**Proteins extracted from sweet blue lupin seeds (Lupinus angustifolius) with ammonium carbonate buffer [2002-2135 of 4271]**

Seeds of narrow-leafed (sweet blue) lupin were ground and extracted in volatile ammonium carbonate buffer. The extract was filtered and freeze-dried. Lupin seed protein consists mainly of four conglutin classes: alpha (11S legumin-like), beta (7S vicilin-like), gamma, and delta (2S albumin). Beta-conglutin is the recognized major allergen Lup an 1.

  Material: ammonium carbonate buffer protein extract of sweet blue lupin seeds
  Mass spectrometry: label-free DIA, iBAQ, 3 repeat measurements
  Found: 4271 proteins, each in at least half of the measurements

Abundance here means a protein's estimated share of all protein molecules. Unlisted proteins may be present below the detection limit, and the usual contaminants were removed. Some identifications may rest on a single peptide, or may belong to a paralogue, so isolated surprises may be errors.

gene name	protein	amount (ppm)
TanjilG_15386	Small ribosomal subunit protein uS5c	7.4
TanjilG_08933	DUF1682 family protein	7.4
TanjilG_21315	Inositol-1,3,4-trisphosphate 5/6-kinase	7.4
TanjilG_20288	Clp R domain-containing protein	7.3
TanjilG_13632	Protein TPLATE	7.3
TanjilG_26198	Large ribosomal subunit protein uL10c	7.3
TanjilG_24313	ERBB-3 BINDING PROTEIN 1	7.3
TanjilG_23649	Serine/threonine-protein phosphatase 2A activator	7.3
TanjilG_13995	Cytochrome b-c1 complex subunit 7	7.3
TanjilG_15274	Maintenance of Photosystem II under High light 2 C-terminal domain-containing protein	7.3
TanjilG_20521	NADP-dependent oxidoreductase domain-containing protein	7.3
TanjilG_03947	Uncharacterized protein	7.2
TanjilG_17440	methionine--tRNA ligase	7.2
TanjilG_24683	Uncharacterized protein	7.2
A0A1J7GNJ3	30S ribosomal protein S8, chloroplastic	7.2
TanjilG_16369	Conserved oligomeric Golgi complex subunit 7	7.2
TanjilG_22001	Ultraviolet-B receptor UVR8	7.2
TanjilG_22525	OTU domain-containing protein	7.2
A0A4P1R7G5	Putative reactive intermediate deaminase	7.2
TanjilG_06776	Peptidyl-prolyl cis-trans isomerase	7.2
TanjilG_17393	Alanine--tRNA ligase	7.2
A0A1J7HRA2	RRM domain-containing protein	7.2
TanjilG_14624	Endoplasmic reticulum vesicle transporter C-terminal domain-containing protein	7.2
TanjilG_00064	GrpE protein homolog	7.1
TanjilG_15450	Pentacotripeptide-repeat region of PRORP domain-containing protein	7.1
TanjilG_14864	Dynamin-type G domain-containing protein	7.1
TanjilG_14084	Thioredoxin domain-containing protein	7.1
TanjilG_20779	Protein EXORDIUM-like 2	7.1
TanjilG_14180	Coatomer subunit alpha	7.1
TanjilG_26394	Uncharacterized protein	7.1
TanjilG_16038	RRM domain-containing protein	7.1
TanjilG_30941	Elongation factor 1-alpha	7.1
TanjilG_25127	Uncharacterized protein	7
TanjilG_09316	Dienelactone hydrolase domain-containing protein	7
TanjilG_31358	DUF538 domain-containing protein	7
TanjilG_29493	60S acidic ribosomal protein P0	7
TanjilG_11433	Acyl-CoA dehydrogenase family member 11	7
TanjilG_13486	mitogen-activated protein kinase kinase	7
TanjilG_12094	L-ascorbate peroxidase	7
TanjilG_20402	GBF-interacting protein 1 N-terminal domain-containing protein	7
TanjilG_26640	Endoplasmic reticulum vesicle transporter C-terminal domain-containing protein	7
TanjilG_19144	Uncharacterized protein	6.9
TanjilG_19898	UBA domain-containing protein	6.9
TanjilG_26568	isoflavone 7-O-methyltransferase	6.9
TanjilG_22516	TBCC domain-containing protein 1	6.9
NBP35	Cytosolic Fe-S cluster assembly factor NBP35	6.9
TanjilG_29713	FAS1 domain-containing protein	6.9
TanjilG_11807	KOW domain-containing protein	6.9
TanjilG_14240	DOMON domain-containing protein	6.9
A0A1J7GWV5	NADH dehydrogenase [ubiquinone] flavoprotein 1, mitochondrial	6.9
TanjilG_14104	BRO1 domain-containing protein	6.9
TanjilG_09866	Eukaryotic translation initiation factor 3 subunit B	6.9
A0A4P1QPE3	V-type proton ATPase subunit F	6.9
TanjilG_03472	Peroxiredoxin Q, chloroplastic	6.9
TanjilG_31130	signal-recognition-particle GTPase	6.8
TanjilG_02414	RRM domain-containing protein	6.8
TanjilG_20560	Actin	6.8
TanjilG_10237	Ubiquitin receptor RAD23	6.8
TanjilG_30133	RHOMBOID-like protein	6.8
TanjilG_00589	Lactoylglutathione lyase	6.8
TanjilG_12637	serine--tRNA ligase	6.8
TanjilG_10844	Amine oxidase domain-containing protein	6.8
TanjilG_32361	beta-galactosidase	6.8
TanjilG_27577	Inositol-tetrakisphosphate 1-kinase	6.8
TanjilG_18296	Selenoprotein F	6.8
TanjilG_11372	Golgin candidate 6	6.8
TanjilG_25711	Co-chaperone protein p23	6.8
TanjilG_19086	Uncharacterized protein	6.8
TanjilG_23552	Histone H2A	6.8
TanjilG_16297	MBD domain-containing protein	6.8
TanjilG_19464	Nuclear speckle splicing regulatory protein 1 N-terminal domain-containing protein	6.7
TanjilG_19250	Ferritin	6.7
TanjilG_07513	RNA helicase	6.7
TanjilG_17627	Pyrrolidone-carboxylate peptidase	6.7
TanjilG_10359	CCT-beta	6.7
TanjilG_31561	aspartate-semialdehyde dehydrogenase	6.7
TanjilG_08691	Peptidase S9 prolyl oligopeptidase catalytic domain-containing protein	6.7
TanjilG_11625	SAM-dependent MTase RsmB/NOP-type domain-containing protein	6.7
TanjilG_16692	Uncharacterized protein	6.6
TanjilG_25640	Aminotransferase class I/classII large domain-containing protein	6.6
TanjilG_19790	Ribophorin II	6.6
TanjilG_08903	Acyl-coenzyme A oxidase 4, peroxisomal	6.6
TanjilG_11075	Casein kinase II subunit alpha	6.6
chalcone isomerase-like 2	Chalcone-flavonone isomerase family protein	6.6
TanjilG_26699	Translation initiation factor eIF2B subunit delta	6.6
TanjilG_01361	Probable 6-phosphogluconolactonase	6.6
TanjilG_21450	NAD-dependent epimerase/dehydratase domain-containing protein	6.6
TanjilG_09163	PCI domain-containing protein	6.6
TanjilG_13012	Histone-lysine N-methyltransferase	6.6
TanjilG_18033	Ferredoxin--NADP(+) reductase	6.6
TanjilG_09846	SHSP domain-containing protein	6.6
TanjilG_02630	Aquaporin	6.6
TanjilG_17985	RRM domain-containing protein	6.6
TanjilG_07911	Protein arginine N-methyltransferase	6.6
TanjilG_19211	Prohibitin	6.6
TanjilG_10846	K Homology domain-containing protein	6.6
TanjilG_30696	MIR domain-containing protein	6.6
TanjilG_21511	Glutathione synthetase	6.5
TanjilG_31673	Protein pelota homolog	6.5
TanjilG_18892	Signal peptidase complex subunit 2	6.5
TanjilG_31096	Pre-mRNA-processing factor 19	6.5
TanjilG_26751	Nudix hydrolase domain-containing protein	6.5
TanjilG_10850	Exportin-4	6.5
TanjilG_04061	PDZ domain-containing protein	6.5
TanjilG_02364	Arginine biosynthesis bifunctional protein ArgJ, chloroplastic	6.5
TanjilG_24309	40S ribosomal protein S14	6.5
TanjilG_23011	Thioredoxin domain-containing protein	6.5
TanjilG_26029	AB hydrolase-1 domain-containing protein	6.4
TanjilG_05418	MaoC-like domain-containing protein	6.4
A0A4P1QWF0	adenine phosphoribosyltransferase	6.4
TanjilG_21490	ATP-dependent Clp protease proteolytic subunit	6.4
TanjilG_02119	Endoplasmic reticulum transmembrane protein	6.4
TanjilG_03419	amidophosphoribosyltransferase	6.4
TanjilG_13282	UDP-arabinopyranose mutase	6.4
TanjilG_31023	AAA+ ATPase domain-containing protein	6.4
A0A1J7HVI9	Ran guanine nucleotide release factor	6.4
TanjilG_10428	Pantoate--beta-alanine ligase	6.4
TanjilG_26780	Phospholipase/carboxylesterase/thioesterase domain-containing protein	6.4
TanjilG_21340	Glycosyltransferase	6.3
TanjilG_20848	CTLH domain-containing protein	6.3
TanjilG_18942	protein disulfide-isomerase	6.3
TanjilG_19432	K Homology domain-containing protein	6.3
TanjilG_04540	Protein CASP	6.3
TanjilG_03301	Actin	6.3
TanjilG_23997	Ig-like domain-containing protein	6.3
TanjilG_23740	Uncharacterized protein	6.2
TanjilG_19158	FAS1 domain-containing protein	6.2
TanjilG_19891	Carboxypeptidase	6.2
TanjilG_11818	Pyrroline-5-carboxylate reductase	6.2
TanjilG_08027	allantoinase	6.2
TanjilG_18338	alpha,alpha-trehalose-phosphate synthase (UDP-forming)	6.2
TanjilG_21042	Sm domain-containing protein	6.2
TanjilG_01071	ENTH domain-containing protein	6.2
A0A1J7HNZ7	Nucleolar complex protein 3 homolog	6.2